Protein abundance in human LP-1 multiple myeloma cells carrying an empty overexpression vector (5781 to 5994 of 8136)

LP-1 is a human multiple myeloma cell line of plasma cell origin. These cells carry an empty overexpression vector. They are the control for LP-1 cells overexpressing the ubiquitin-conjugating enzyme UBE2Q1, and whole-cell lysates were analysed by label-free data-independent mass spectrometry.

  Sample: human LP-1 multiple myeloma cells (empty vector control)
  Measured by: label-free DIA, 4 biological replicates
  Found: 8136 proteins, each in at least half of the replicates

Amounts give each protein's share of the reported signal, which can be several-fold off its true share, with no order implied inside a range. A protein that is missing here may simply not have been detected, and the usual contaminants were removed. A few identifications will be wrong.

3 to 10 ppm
Gene name	Accession
AAMP	Q13685
ABRAXAS1	Q6UWZ7
ACTL8	Q9H568
AFAP1L2	Q8N4X5
AFF4	Q9UHB7
AGA	P20933
AGAP2	Q99490
AGPAT3	Q9NRZ7
AGTPBP1	Q9UPW5
AHCYL2	Q96HN2
ALG1	Q9BT22
ALG10B	Q5I7T1
ALG13	Q9NP73
ANGEL1	Q9UNK9
ANK3	Q12955
ANKRD12	Q6UB98
ANKRD49	Q8WVL7
ARHGAP5	Q13017
ARL14EP	Q8N8R7
ARSB	P15848
ATP13A2	Q9NQ11
ATP2B1	P20020
ATPAF2	Q8N5M1
BAHCC1	Q9P281
BCAR1	P56945
BCL11B	Q9C0K0
BHMT	Q93088
BRK1	Q8WUW1
BRMS1	Q9HCU9
C1orf174	Q8IYL3
C1orf198	Q9H425
CACUL1	Q86Y37
CAND2	O75155
CAPG	P40121
CARD11	Q9BXL7
CASP2	P42575
CCND2	P30279
CDK4	P11802
CDPF1	Q6NVV7
CENPK	Q9BS16
CENPM	Q9NSP4
CEP250	Q9BV73
CEP350	Q5VT06
CHAC2	Q8WUX2
CHTF8	P0CG13
CIAO3	Q9H6Q4
CINP	Q9BW66
CLN5	O75503
CLU	P10909
CNN3	Q15417
CP	P00450
CPTP	Q5TA50
CSNK1G3	Q9Y6M4
DEPDC5	O75140
DHRS1	Q96LJ7
DHRS13	Q6UX07
DMAC2L	Q99766
DNAJB2	P25686
DNMT3A	Q9Y6K1
DOCK10	Q96BY6
DTWD2	Q8NBA8
DYNLT3	P51808
EEF1AKMT4	P0DPD7
EPG5	Q9HCE0
ERICH1	Q86X53
EXOC6B	Q9Y2D4
FAM118B	Q9BPY3
FAM185A	Q8N0U4
FBXO11	Q86XK2
FBXO46	Q6PJ61
FCHSD2	O94868
FCSK	Q8N0W3
FIGNL1	Q6PIW4
FMC1	Q96HJ9
GGPS1	O95749
GNA12	Q03113
GOLGA7	Q7Z5G4
GPR108	Q9NPR9
GPX7	Q96SL4
GSTA3	Q16772
GSTM4	Q03013
GTF2H3	Q13889
HOOK1	Q9UJC3
ICE2	Q659A1
IKBIP	Q70UQ0
IMPA2	O14732
INO80D	Q53TQ3
INPP5K	Q9BT40
IP6K1	Q92551
ITGB1BP1	O14713
JAGN1	Q8N5M9
JMJD7	P0C870
KAT5	Q92993
KCTD20	Q7Z5Y7
KDM7A	Q6ZMT4
KIT	P10721
LDHD	Q86WU2
LIG4	P49917
LIN9	Q5TKA1
LMF2	Q9BU23
LNX2	Q8N448
LRRC8D	Q7L1W4
MAD2L1BP	Q15013
MCC	P23508
MCL1	Q07820
MCM8	Q9UJA3
MEIS1	O00470
MIS18BP1	Q6P0N0
MMAA	Q8IVH4
MMS22L	Q6ZRQ5
MPC2	O95563
MRM2	Q9UI43
MRTFA	Q969V6
MSL2	Q9HCI7
MTX3	Q5HYI7
MXI1	P50539
MYBL2	P10244
NAA38	Q9BRA0
NEDD9	Q14511
NEK1	Q96PY6
NHLRC3	Q5JS37
NMRK1	Q9NWW6
NOL12	Q9UGY1
NOMO2	Q5JPE7
NPRL2	Q8WTW4
NRBF2	Q96F24
NRBP2	Q9NSY0
NUBPL	Q8TB37
NUDT12	Q9BQG2
NUDT15	Q9NV35
OBI1	Q5W0B1
ORMDL3	Q8N138
P2RX4	Q99571
PARP14	Q460N5
PDE4DIP	Q5VU43
PDZD8	Q8NEN9
PGS1	Q32NB8
PHF2	O75151
PIK3CA	P42336
PJA2	O43164
PLCB1	Q9NQ66
PMS1	P54277
PNPLA2	Q96AD5
PNRC1	Q12796
POLR3H	Q9Y535
PPCDC	Q96CD2
PPP1R9A	Q9ULJ8
PROSER1	Q86XN7
PRR12	Q9ULL5
PTGR1	Q14914
PTRH1	Q86Y79
PTTG1	O95997
RAB28	P51157
RAB3IP	Q96QF0
RBBP8	Q99708
RC3H1	Q5TC82
RNF123	Q5XPI4
RNF168	Q8IYW5
RNF4	P78317
RRAS	P10301
SELENOT	P62341
SEMA3A	Q14563
SIPA1	Q96FS4
SKA3	Q8IX90
SLC19A2	O60779
SLC25A32	Q9H2D1
SLC9A6	Q92581
SMIM12	Q96EX1
SOAT1	P35610
SP140L	Q9H930
SPHK2	Q9NRA0
SPICE1	Q8N0Z3
SS18L1	O75177
SSNA1	O43805
STIL	Q15468
SULT1E1	P49888
SUMF1	Q8NBK3
SYNJ2BP	P57105
TAF4B	Q92750
TCEAL4	Q96EI5
TENM3	Q9P273
TFE3	P19532
TFEB	P19484
TMEM115	Q12893
TMEM65	Q6PI78
TNFRSF1B	P20333
TOX2	Q96NM4
TP63	Q9H3D4
TRNAU1AP	Q9NX07
TSC22D3	Q99576
TSPAN13	O95857
TTC3	P53804
TYW1	Q9NV66
UBA7	P41226
UBN1	Q9NPG3
VEZF1	Q14119
VGLL4	Q14135
VTI1A	Q96AJ9
WDR45	Q9Y484
WDR45B	Q5MNZ6
WNT5B	Q9H1J7
YOD1	Q5VVQ6
ZBTB11	O95625
ZBTB33	Q86T24
ZBTB5	O15062
ZCCHC9	Q8N567
ZFP36	P26651
ZFYVE1	Q9HBF4
ZHX2	Q9Y6X8
ZMAT5	Q9UDW3
ZMYND11	Q15326
ZNF106	Q9H2Y7
ZNF460	Q14592
ZNF668	Q96K58